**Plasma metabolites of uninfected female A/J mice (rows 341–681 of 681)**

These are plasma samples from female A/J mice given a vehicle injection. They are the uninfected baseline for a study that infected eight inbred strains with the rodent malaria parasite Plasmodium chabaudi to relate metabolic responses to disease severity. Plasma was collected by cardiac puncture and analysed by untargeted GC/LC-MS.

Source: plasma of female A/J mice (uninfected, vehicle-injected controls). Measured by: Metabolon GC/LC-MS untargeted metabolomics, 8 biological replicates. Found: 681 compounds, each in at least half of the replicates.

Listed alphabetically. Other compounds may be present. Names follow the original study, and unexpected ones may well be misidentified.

| Name | Found in |
| --- | --- |
| HexCer 18:1;O2/24:1 (tentative) | 8/8 |
| HexCer 38:1;O2 (tentative) | 8/8 |
| HexCer 41:2;O2 (tentative) | 7/8 |
| Histamine | 8/8 |
| Histidine | 8/8 |
| Homoarginine | 8/8 |
| Homocitrulline | 8/8 |
| Homostachydrine (tentative) | 8/8 |
| Homovanillic acid sulfate | 6/8 |
| Hydantoin-5-propionic acid | 4/8 |
| Hydroxyasparagine (tentative) | 8/8 |
| Hypotaurine | 8/8 |
| Imidazoleacetic acid | 7/8 |
| Imidazolelactic acid | 6/8 |
| Imidazolepropionic acid | 7/8 |
| Iminodiacetic acid | 8/8 |
| IMP | 8/8 |
| Indole-3-carboxaldehyde | 8/8 |
| Indole-3-carboxylic acid | 8/8 |
| Indoleacetic acid | 8/8 |
| Indoleacetylcarnitine (tentative) | 6/8 |
| Indoleacetylglycine | 8/8 |
| Indoleacrylic acid | 8/8 |
| Indolelactic acid | 8/8 |
| Indolepropionic acid | 8/8 |
| Indolepropionylglycine | 8/8 |
| Indoxyl sulfate | 8/8 |
| Inosine | 8/8 |
| Isocaproylglycine | 8/8 |
| Isocitric lactone | 8/8 |
| Isoleucine | 8/8 |
| Isovaleric acid | 7/8 |
| Isovalerylglycine | 8/8 |
| Kynurenic acid | 8/8 |
| Kynurenine | 8/8 |
| LacCer 18:1;O2/16:0 | 5/8 |
| Lactic acid | 8/8 |
| Leucine | 8/8 |
| Linoleic acid | 8/8 |
| Linoleoyl ethanolamide | 8/8 |
| LPC 16:0 | 8/8 |
| LPC 16:0 (tentative) | 8/8 |
| LPC 16:1 (tentative) | 8/8 |
| LPC 18:0 | 8/8 |
| LPC 18:1 | 8/8 |
| LPC 18:2 | 8/8 |
| LPC 18:3 (tentative) | 8/8 |
| LPC 20:4 (tentative) | 8/8 |
| LPC 24:0 | 8/8 |
| LPC P-16:0 (tentative) | 8/8 |
| LPE 16:0 | 8/8 |
| LPE 18:0 | 8/8 |
| LPE 18:0 (tentative) | 8/8 |
| LPE 18:1 | 8/8 |
| LPE 18:2 (tentative) | 8/8 |
| LPE 20:4 (tentative) | 8/8 |
| LPE P-16:0 (tentative) | 8/8 |
| LPE P-18:0 (tentative) | 8/8 |
| LPE P-18:1 (tentative) | 8/8 |
| LPG 16:0 (tentative) | 8/8 |
| LPG 18:1 (tentative) | 5/8 |
| LPG 18:2 (tentative) | 8/8 |
| LPI 16:0 | 8/8 |
| LPI 18:0 | 8/8 |
| LPI 18:1 | 5/8 |
| LPI 18:2 (tentative) | 8/8 |
| LPI 20:4 (tentative) | 8/8 |
| Lysine | 8/8 |
| Malic acid | 8/8 |
| Malonic acid | 7/8 |
| Mannitol or Sorbitol | 8/8 |
| Mannose | 8/8 |
| Methionine | 8/8 |
| Methionine sulfone | 8/8 |
| Methionine sulfoxide | 8/8 |
| Methyl glucopyranoside | 8/8 |
| Methyl indole-3-acetate | 8/8 |
| Methylsuccinic acid | 8/8 |
| MG 14:0 | 4/8 |
| MG 16:0 | 8/8 |
| MG 16:1 (tentative) | 8/8 |
| MG 17:1 (tentative) | 6/8 |
| MG 18:1 | 8/8 |
| MG 18:2 | 8/8 |
| MG 18:3 | 8/8 |
| MG 20:2 | 7/8 |
| MG 20:2 (tentative) | 7/8 |
| MG 20:3 | 8/8 |
| MG 20:4 | 8/8 |
| MG 22:6 | 8/8 |
| MG 22:6 (tentative) | 8/8 |
| myo-Inositol | 7/8 |
| Myristic acid | 8/8 |
| N,N,N-Trimethyl-5-aminovaleric acid | 8/8 |
| N,N,N-Trimethyl-alanylproline betaine | 8/8 |
| N-Acetyl-1-methylhistidine (tentative) | 8/8 |
| N-Acetyl-2-aminooctanoic acid (tentative) | 8/8 |
| N-Acetyl-3-methylhistidine (tentative) | 8/8 |
| N-Acetyl-beta-alanine | 8/8 |
| N-Acetylalanine | 7/8 |
| N-Acetylarginine | 5/8 |
| N-Acetylasparagine | 8/8 |
| N-Acetylaspartic acid | 8/8 |
| N-Acetylaspartylglutamic acid | 8/8 |
| N-Acetylcitrulline | 8/8 |
| N-Acetylglucosamine or N-Acetylgalactosamine | 5/8 |
| N-Acetylglutamic acid | 8/8 |
| N-Acetylglutamine | 8/8 |
| N-Acetylglycine | 7/8 |
| N-Acetylhistidine | 8/8 |
| N-Acetylhomocitrulline | 8/8 |
| N-Acetylisoleucine | 8/8 |
| N-Acetylisoputreanine (tentative) | 7/8 |
| N-Acetylkynurenine | 8/8 |
| N-Acetylleucine | 8/8 |
| N-Acetylmethionine | 8/8 |
| N-Acetylneuraminic acid | 8/8 |
| N-Acetylphenylalanine | 8/8 |
| N-Acetylputrescine | 7/8 |
| N-Acetylserine | 8/8 |
| N-Acetyltaurine | 8/8 |
| N-Acetylthreonine | 8/8 |
| N-Acetyltryptophan | 8/8 |
| N-Acetyltyrosine | 8/8 |
| N-Acetylvaline | 8/8 |
| N-delta-Acetylornithine | 8/8 |
| N-Formylanthranilic acid | 8/8 |
| N-Formylmethionine | 8/8 |
| N-Formylphenylalanine | 4/8 |
| N-Glycolylneuraminic acid | 7/8 |
| N-Linoleoyltaurine (tentative) | 8/8 |
| N-Methylproline | 8/8 |
| N-Monomethylarginine | 6/8 |
| N-Octanoylglycine | 8/8 |
| N-Oleoyltaurine | 8/8 |
| N-Palmitoyltaurine | 8/8 |
| N-Stearoyltaurine | 8/8 |
| N1-Acetylspermidine | 8/8 |
| N1-Methyl-2-pyridone-5-carboxamide | 8/8 |
| N2,N2-Dimethylguanosine | 8/8 |
| N2,N5-Diacetylornithine | 8/8 |
| N2,N6-Diacetyllysine | 8/8 |
| N4-Acetylcytidine | 8/8 |
| N6,N6,N6-Trimethyllysine | 8/8 |
| N6,N6-Dimethyllysine | 6/8 |
| N6-Acetyllysine | 8/8 |
| N6-Carbamoylthreonyladenosine | 8/8 |
| N6-Methyllysine | 8/8 |
| N6-Succinyladenosine | 6/8 |
| Nicotinamide | 8/8 |
| Nicotinamide N-oxide | 8/8 |
| Nicotinamide riboside | 8/8 |
| Nicotinic acid riboside | 8/8 |
| Nonadecanedioic acid | 7/8 |
| Nonadecanoic acid | 8/8 |
| O-Sulfotyrosine | 8/8 |
| Octadecadienedioic acid (tentative) | 8/8 |
| Octadecanedioic acid | 8/8 |
| Octadecenedioic acid (tentative) | 8/8 |
| Oleic acid or Vaccenic acid | 8/8 |
| Oleoyl ethanolamide | 8/8 |
| Ophthalmic acid | 6/8 |
| Ornithine | 8/8 |
| Orotic acid | 8/8 |
| Orotidine | 8/8 |
| Palmitic acid | 8/8 |
| Palmitoleic acid | 8/8 |
| Palmitoyl ethanolamide | 8/8 |
| Pantothenic acid | 8/8 |
| PC 14:0/16:0 | 8/8 |
| PC 14:0/20:4 (tentative) | 8/8 |
| PC 16:0/16:0 | 8/8 |
| PC 16:0/16:1 (tentative) | 8/8 |
| PC 16:0/18:0 | 8/8 |
| PC 16:0/18:1 | 8/8 |
| PC 16:0/18:2 | 8/8 |
| PC 16:0/18:3 (tentative) | 8/8 |
| PC 16:0/20:4 | 8/8 |
| PC 16:0/22:6 | 8/8 |
| PC 16:1/18:2 (tentative) | 8/8 |
| PC 16:1/18:3 (tentative) | 8/8 |
| PC 18:0/18:1 | 8/8 |
| PC 18:0/18:2 (tentative) | 8/8 |
| PC 18:0/20:4 | 8/8 |
| PC 18:0/22:6 | 8/8 |
| PC 18:1/18:2 (tentative) | 6/8 |
| PC 18:1/22:6 (tentative) | 8/8 |
| PC 18:2/18:2 | 8/8 |
| PC 18:2/18:3 (tentative) | 8/8 |
| PC 18:2/20:4 (tentative) | 8/8 |
| PC P-16:0/16:0 (tentative) | 8/8 |
| PC P-16:0/18:1 (tentative) | 8/8 |
| PC P-16:0/18:2 (tentative) | 8/8 |
| PC P-16:0/20:4 (tentative) | 8/8 |
| PE 16:0/16:0 (tentative) | 8/8 |
| PE 16:0/18:1 | 8/8 |
| PE 16:0/18:2 | 8/8 |
| PE 16:0/20:4 (tentative) | 8/8 |
| PE 16:0/22:6 (tentative) | 8/8 |
| PE 18:0/18:1 | 8/8 |
| PE 18:0/18:2 (tentative) | 8/8 |
| PE 18:0/20:4 | 8/8 |
| PE 18:0/22:6 (tentative) | 8/8 |
| PE 18:1/18:2 (tentative) | 8/8 |
| PE 18:1/20:4 (tentative) | 8/8 |
| PE 18:1/22:6 (tentative) | 8/8 |
| PE 18:2/18:2 (tentative) | 8/8 |
| PE 18:2/20:4 (tentative) | 8/8 |
| PE P-16:0/18:1 (tentative) | 8/8 |
| PE P-16:0/18:2 (tentative) | 8/8 |
| PE P-16:0/20:4 (tentative) | 8/8 |
| PE P-18:0/18:2 (tentative) | 8/8 |
| PE P-18:0/20:4 (tentative) | 8/8 |
| Pentadecanoic acid | 8/8 |
| PG 18:0/18:1 | 7/8 |
| Phenol glucuronide | 8/8 |
| Phenol sulfate | 8/8 |
| Phenylacetic acid | 7/8 |
| Phenylacetylcarnitine | 8/8 |
| Phenylacetylglycine | 8/8 |
| Phenylalanine | 8/8 |
| Phenyllactic acid | 8/8 |
| Phenylpyruvic acid | 8/8 |
| Phosphate | 8/8 |
| Phosphocholine | 8/8 |
| Phosphoethanolamine | 8/8 |
| PI 16:0/18:1 (tentative) | 7/8 |
| PI 16:0/18:2 | 8/8 |
| PI 16:0/20:4 (tentative) | 8/8 |
| PI 18:0/18:2 | 8/8 |
| PI 18:0/20:4 | 8/8 |
| PI 18:1/20:4 (tentative) | 8/8 |
| Picolinic acid | 8/8 |
| Pimelic acid | 7/8 |
| Pimeloylcarnitine or 3-Methyladipoylcarnitine | 6/8 |
| Pipecolic acid | 8/8 |
| Pro-Hyp-Pro | 8/8 |
| Proline | 8/8 |
| Propionylglycine | 6/8 |
| Pseudouridine | 8/8 |
| Putrescine | 8/8 |
| Pyridoxal | 8/8 |
| Pyridoxamine | 8/8 |
| Pyroglutamic acid | 8/8 |
| Pyroglutamine (tentative) | 5/8 |
| Pyruvic acid | 8/8 |
| Quinolinic acid | 6/8 |
| Retinal | 7/8 |
| Retinol | 8/8 |
| Ribitol | 7/8 |
| Riboflavin | 8/8 |
| Ribonic acid | 8/8 |
| Ribulonic acid or Xylulonic acid (tentative) | 8/8 |
| S-Adenosylhomocysteine | 7/8 |
| S-Methylcysteine | 8/8 |
| S-Methylglutathione | 8/8 |
| S-Sulfocysteine | 8/8 |
| Salicylic acid | 8/8 |
| Salicyluric acid | 8/8 |
| Sarcosine | 8/8 |
| Sebacic acid | 8/8 |
| Serine | 8/8 |
| Serotonin | 8/8 |
| SM 18:0;O2/16:0 (tentative) | 8/8 |
| SM 18:0;O2/22:0 (tentative) | 8/8 |
| SM 18:1;O2/16:0;O (tentative) | 8/8 |
| SM 18:1;O2/18:0 | 8/8 |
| SM 18:1;O2/20:2 or SM 18:2;O2/20:1 or SM 16:1;O2/22:2 (tentative) | 8/8 |
| SM 18:1;O2/22:0 (tentative) | 8/8 |
| SM 18:1;O2/23:0 (tentative) | 8/8 |
| SM 18:1;O2/24:0 | 8/8 |
| SM 18:2;O2/18:1 (tentative) | 8/8 |
| SM 18:2;O2/23:1 (tentative) | 8/8 |
| SM 18:2;O2/24:2 (tentative) | 8/8 |
| SM 32:1;O2 (tentative) | 8/8 |
| SM 32:2;O2 (tentative) | 8/8 |
| SM 33:1;O2 (tentative) | 8/8 |
| SM 34:1;O2 | 8/8 |
| SM 34:2;O2 (tentative) | 8/8 |
| SM 35:1;O2 | 8/8 |
| SM 36:0;O2 (tentative) | 8/8 |
| SM 36:2;O2 | 8/8 |
| SM 37:1;O2 (tentative) | 8/8 |
| SM 38:1;O2 (tentative) | 8/8 |
| SM 38:2;O2 (tentative) | 8/8 |
| SM 39:1;O2 (tentative) | 8/8 |
| SM 39:2;O2 (tentative) | 8/8 |
| SM 40:2;O2 (tentative) | 8/8 |
| SM 40:3;O2 (tentative) | 8/8 |
| SM 41:2;O2 (tentative) | 8/8 |
| SM 42:2;O2 (tentative) | 8/8 |
| SM 42:3;O2 (tentative) | 8/8 |
| SM 43:1;O2 (tentative) | 8/8 |
| Spermidine | 8/8 |
| Sphingadienine | 7/8 |
| Sphinganine | 8/8 |
| Sphinganine 1-phosphate | 8/8 |
| Sphingosine | 8/8 |
| Sphingosine 1-phosphate | 8/8 |
| Stachydrine | 8/8 |
| Stearic acid | 8/8 |
| Stearidonic acid | 8/8 |
| Stearoyl ethanolamide | 8/8 |
| Suberic acid | 8/8 |
| Succinic acid | 8/8 |
| Sulfate (tentative) | 8/8 |
| Taurine | 8/8 |
| Taurochenodeoxycholic acid | 5/8 |
| Taurocholic acid | 8/8 |
| Taurodeoxycholic acid | 8/8 |
| Taurohyodeoxycholic acid | 8/8 |
| Tauromuricholic acid | 8/8 |
| Tauroursodeoxycholic acid | 7/8 |
| Tetradecadienedioic acid (tentative) | 8/8 |
| Tetradecanedioic acid | 8/8 |
| Thiamine | 8/8 |
| Thioproline | 8/8 |
| Threonic acid | 8/8 |
| Threonine | 8/8 |
| Thymidine | 8/8 |
| Thymine | 8/8 |
| Thyroxine | 8/8 |
| Tiglylcarnitine | 8/8 |
| Tiglylglycine | 8/8 |
| trans-2-Hexenoylglycine | 6/8 |
| trans-4-Hydroxyproline | 8/8 |
| Trigonelline | 8/8 |
| Trimethylamine N-oxide | 8/8 |
| Tryptophan | 8/8 |
| Tyrosine | 8/8 |
| Undecanedioic acid | 5/8 |
| Uracil | 8/8 |
| Urea | 8/8 |
| Uric acid | 8/8 |
| Uridine | 8/8 |
| Ursocholic acid | 7/8 |
| Valerylglycine | 8/8 |
| Valine | 8/8 |
| Xanthosine | 8/8 |
| Xanthurenic acid | 8/8 |
| Xylose | 7/8 |